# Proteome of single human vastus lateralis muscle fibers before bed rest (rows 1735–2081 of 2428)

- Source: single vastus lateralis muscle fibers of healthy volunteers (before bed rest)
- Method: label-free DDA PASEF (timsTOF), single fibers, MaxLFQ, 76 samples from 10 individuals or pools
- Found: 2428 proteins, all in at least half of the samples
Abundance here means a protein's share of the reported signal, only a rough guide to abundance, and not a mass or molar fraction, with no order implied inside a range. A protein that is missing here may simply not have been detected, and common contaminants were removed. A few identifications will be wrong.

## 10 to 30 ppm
- AASDHPPT
- ABCC1
- ABCE1
- ABRA
- ACACA
- ACO1
- ACSL4
- ACSS1
- ADD1
- ADIRF
- ADPRS
- AGK
- AIMP2
- AKAP13
- ALDH7A1
- ANAPC7
- ANKRD1
- ANKRD17
- ANP32A
- AP2M1
- APIP
- APOC3
- ARFGEF1
- ARHGAP29
- ARHGEF1
- ARHGEF7
- ARPC5L
- ASB2
- ASPA
- ATP2B2
- ATP6V1B2
- ATRX
- BCKDHA
- BICD2
- BRCC3
- BRD4
- C11orf54
- CAND1
- CAPN2
- CARD19
- CARS1
- CBR4
- CCDC47
- CCDC51
- CCDC6
- CCT4
- CD109
- CDC42BPB
- CDK5RAP3
- CDNF
- CDS2
- CDV3
- CEFIP
- CELF1
- CEP170
- CFB
- CHCHD4
- CHDH
- CHMP6
- CHP1
- CLIC4
- COG1
- COG3
- COPB1
- COPS7A
- CPPED1
- CRIP1
- CRKL
- CSNK2A1
- CSTF3
- CTSL
- CUL2
- DDX46
- DDX5
- DEK
- DHRS7
- DHRS7C
- DHX57
- DHX9
- DIAPH2
- DNM2
- DNMT1
- DNPEP
- DOCK10
- DSTN
- DTYMK
- DUSP29
- EARS2
- EGFLAM
- EIF3D
- EIF3F
- EIF3L
- EIF5
- ELAVL1
- EMC1
- EML3
- ENSA
- EPB41L3
- EPB42
- EPN1
- EPPK1
- ERGIC1
- FABP4
- FAM210A
- FBL
- FBLN2
- FKBP10
- FLOT1
- GALNT2
- GAPVD1
- GBP1
- GC
- GCC1
- GFPT2
- GGH
- GIGYF2
- GLB1
- GLG1
- GMPR
- GNA11
- GNAI2
- GNPDA1
- GOLGA5
- GRIPAP1
- GSDMA
- GSS
- GSTT2B/GSTT2
- GTF2I
- GTPBP1
- HCFC1
- HDHD2
- HEATR1
- HELZ2
- HERC1
- HERC2
- HK2
- HNRNPUL1
- HOMER2
- HRG
- HSCB
- HSPH1
- IGKV2-28/IGKV2D-28/IGKV2-40/…
- ILF2
- ILK
- ILVBL
- ING5
- ITGB3
- ITIH4
- KIF15
- KIF2A
- KLHDC4
- LAMA4
- LAMB1
- LAMP2
- LCMT1
- LCP1
- LIMD1
- LPCAT3
- MAOA
- MAP1A
- MAP4K4
- MCM2
- MGRN1
- MICU2
- MLEC
- MLYCD
- MPST
- MRPL11
- MRPL48
- MRPL53
- MRPS10
- MRPS23
- MRPS25
- MRPS30
- MRPS7
- MTM1
- MTPN
- MTREX
- MVP
- MYBBP1A
- MYBPH
- MYL5
- MYLK
- MYO1B
- MYO6
- NAE1
- NCKAP1
- NCOA7
- NDUFB3
- NEK7
- NEK9
- NFU1
- NHLRC2
- NHS
- NIF3L1
- NIPSNAP3A
- NIT1
- NIT2
- NLN
- NMNAT3
- NMT1
- NOC2L
- NOL3
- NOMO1
- NOP56
- NUDC
- NUDT9
- NUMB
- NUP155
- NUP214
- OSBP
- OSBPL5
- P3H2
- PACSIN2
- PAICS
- PAIP1
- PAPSS2
- PCBP2
- PCCB
- PDAP1
- PDXK
- PFKFB1
- PGM2
- PGRMC1
- PHYH
- PIN4
- PKN2
- PKP1
- PLIN2
- PNPO
- POSTN
- PPFIBP1
- PPIB
- PPM1A
- PPP1R12A
- PRMT1
- PROB1
- PRPSAP2
- PSMB2
- PSMB6
- PSMD4
- PSMD8
- PSME4
- PSMF1
- PTGES3
- PUDP
- PYGB
- RAB3GAP2
- RAD21
- RANGAP1
- RBM3
- RER1
- RETREG1
- RIDA
- RMDN1
- RPL4
- RPS13
- RRBP1
- RTCA
- RUVBL2
- SART1
- SCARB2
- SCFD1
- SCO2
- SCRN2
- SEC62
- SERPINB2
- SESN1
- SETD3
- SETD7
- SF1
- SH3GLB1
- SH3KBP1
- SIRT2
- SIRT3
- SLC25A42
- SLC25A46
- SLC27A1
- SLC44A1
- SMARCC2
- SNCA
- SNRPB/SNRPN
- SNRPD1
- SNRPD2
- SNX1
- SON
- SP100
- SPATS2L
- SPEN
- SPIN1
- SPR
- SQOR
- SRI
- SRPK1
- SRPRA
- SSBP1
- STRN
- SUGP1
- SUN2
- SUOX
- SUPV3L1
- TAGLN2
- TARDBP
- TARS1
- TASOR
- TBC1D4
- TBK1
- TBL1XR1
- TBL2
- THOP1
- TICAM2/TMED7
- TIMM21
- TMEM14C
- TMF1
- TMPO
- TNC
- TNKS2
- TNS3
- TOLLIP
- TOMM70
- TOP1
- TPM4
- TRAPPC10
- TRIOBP
- TRMT10C
- TRMT1L
- TRMT5
- TXN2
- TXNDC12
- UAP1
- UBAP2L
- UBR3
- UBXN1
- UPF1
- UQCC1
- USP15
- USP24
- VPS29
- VPS35
- VPS4A
- VTN
- VWA5A
- WDR44
- XPOT
- YIF1A
- YWHAQ
- ZC3HAV1